mospd2 Motile sperm domain-containing 2, Danio rerio

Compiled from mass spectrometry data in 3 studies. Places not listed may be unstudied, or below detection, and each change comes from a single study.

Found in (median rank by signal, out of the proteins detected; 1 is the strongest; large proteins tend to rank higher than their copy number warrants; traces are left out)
- liver | #1800 of 5200 (1 study)
- PAC2 cells | #4000 of 6400 (1 study)
- larval trunk | #4200 of 6800 (1 study)